PC 48:5

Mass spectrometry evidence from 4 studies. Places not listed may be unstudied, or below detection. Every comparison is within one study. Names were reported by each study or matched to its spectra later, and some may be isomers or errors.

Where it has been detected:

skeletal muscle (Danio rerio) [1 study]
MIA PaCa-2 cells (Homo sapiens) [1 study]
foreskin fibroblasts (Homo sapiens with human cytomegalovirus) [1 study]
umbilical vein endothelial cells (Homo sapiens) [1 study]
ARPE-19 cells (Homo sapiens) [1 study]
MRC-5 cells (Homo sapiens) [1 study]
foreskin fibroblasts (Human betaherpesvirus 5) [1 study]
umbilical vein endothelial cells (Human betaherpesvirus 5) [1 study]
ARPE-19 cells (Human betaherpesvirus 5) [1 study]
MRC-5 cells (Human betaherpesvirus 5) [1 study]
MRC-9 cells (Human betaherpesvirus 5) [1 study]
eye (Mus musculus) [1 study]

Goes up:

HCMV infection vs mock infection, 48 h post-infection — human foreskin fibroblast (HFF) cells grown to confluence and serum-starved — 3.2× (n=3)
HCMV infection vs mock infection, 72 h post-infection — human foreskin fibroblast (HFF) cells grown to confluence and serum-starved — 8.5× (n=3)
HCMV infection vs mock infection, 96 h post-infection — human foreskin fibroblast (HFF) cells grown to confluence and serum-starved — 7.8× (n=3)
HCMV infection vs mock infection, 120 h post-infection — human foreskin fibroblast (HFF) cells grown to confluence and serum-starved — 5.5× (n=3)
HCMV infection (72 h) vs mock infection — human foreskin fibroblasts (HFF), confluent and serum-starved — 19× (n=10)